**Bos taurus Glucose-6-phosphate isomerase (GPI)**

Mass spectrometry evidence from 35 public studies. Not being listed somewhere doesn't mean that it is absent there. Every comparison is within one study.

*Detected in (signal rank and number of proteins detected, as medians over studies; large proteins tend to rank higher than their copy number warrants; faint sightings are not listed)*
* granulosa cells: no. 48 of 4100 (1 study)
* submandibular gland: no. 45 of 3100 (1 study)
* longissimus thoracis muscle: no. 29 of 600 (1 study)
* vitreous humor: no. 42 of 1200 (1 study)
* kidney: no. 97 of 5200 (1 study)
* arcuate nucleus: no. 91 of 4300 (1 study)
* MDBK cells: no. 80 of 3100 (1 study)
* MDBK cells (Bos taurus with Caprine alphaherpesvirus 1): no. 83 of 3100 (1 study)
* cerebral cortex: no. 56 of 1200 (1 study)
* liver: no. 53 of 720 (1 study)
* skeletal muscle: no. 53 of 580 (2 studies, 37 to 69)
* anterior pituitary: no. 140 of 3800 (1 study)
* corpus luteum: no. 95 of 1700 (1 study)
* rumen epithelium: no. 130 of 3000 (1 study)
* foodcrust: no. 40 of 230 (1 study)
* myoblasts: no. 190 of 4800 (1 study)
* milk somatic cells: no. 110 of 1500 (1 study)
* embryo: no. 120 of 1700 (1 study)
* sperm: no. 160 of 1700 (3 studies, 85 to 190)
* endometrial epithelial cells: no. 160 of 1700 (1 study)
* cumulus cells: no. 190 of 2100 (1 study)
* oocytes: no. 130 of 700 (2 studies, 79 to 170)
* rumen wall: no. 190 of 560 (1 study)
* 4-6 cell embryo: no. 330 of 1600 (1 study)
* 8-12 cell embryo: no. 340 of 1600 (1 study)
* testis: no. 610 of 4400 (1 study)
* blastocyst: no. 440 of 2200 (2 studies, 270 to 610)
* blood serum: no. 260 of 400 (1 study)

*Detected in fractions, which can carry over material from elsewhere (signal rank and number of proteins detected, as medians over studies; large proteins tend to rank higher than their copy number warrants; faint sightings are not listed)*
* seminal plasma, extracellular vesicles: no. 47 of 1800 (1 study)
* lens cortex, insoluble fraction: no. 66 of 1200 (1 study)
* lens cortex, soluble fraction: no. 55 of 710 (1 study)
* rod outer segments, membranes: no. 220 of 2900 (1 study)
* articular cartilage, culture medium: no. 130 of 470 (1 study)
* oviduct, decellularized extracellular matrix: no. 310 of 2500 (1 study)
* ovarian cortex, decellularized extracellular matrix: no. 280 of 1900 (1 study)
* ovarian medulla, decellularized extracellular matrix: no. 320 of 2200 (1 study)
* endometrium, decellularized extracellular matrix: no. 390 of 1900 (1 study)
* uterine fluid, extracellular vesicles: no. 540 of 2100 (1 study)

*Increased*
* small extracellular vesicles isolated by ultracentrifugation from foetal bovine serum | heat inactivation after EV depletion vs no heat inactivation | 2-fold (n=3)

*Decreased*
* culture medium of knee articular cartilage explants from 1-2-week-old calves | mechanical injury vs uninjured | 1.7-fold (n=3)

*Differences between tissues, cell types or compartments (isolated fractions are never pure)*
* insoluble fraction of lens cortex fiber cells from bovine lenses | outer cortex region 1 vs outer cortex region 2 | 1.5-fold lower (n=4)
* insoluble fraction of lens cortex fiber cells from bovine lenses | outer cortex region 2 vs inner cortex | 2-fold lower (n=4)
* Bos taurus decellularized extracellular matrix | ovarian cortex vs ovarian medulla | 1.7-fold higher (n=10)